**Uncharacterized protein (CHLRE_02g093650v5), Chlamydomonas reinhardtii**

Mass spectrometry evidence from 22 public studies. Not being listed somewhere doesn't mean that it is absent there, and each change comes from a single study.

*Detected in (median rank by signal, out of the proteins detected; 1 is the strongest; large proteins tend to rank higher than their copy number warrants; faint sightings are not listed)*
* cultured cells [no. 260 of 2600 (19 studies, middle half 140 to 340)]

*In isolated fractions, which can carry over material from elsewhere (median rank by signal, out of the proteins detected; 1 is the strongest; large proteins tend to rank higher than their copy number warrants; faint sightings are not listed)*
* cultured cells, thylakoid membranes [no. 130 of 1300 (1 study)]
* thylakoids, BN-PAGE gel region [no. 140 of 820 (1 study)]
* cultured cells, thylakoids [no. 220 of 2200 (1 study)]
* cultured cells, membranes [no. 370 of 1800 (1 study)]

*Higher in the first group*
* Chlamydomonas reinhardtii CC-4349 cells grown photoautotrophically; very low CO2 (24 h) vs high CO2, in CP12 deletion mutant: 1.5× (n=6)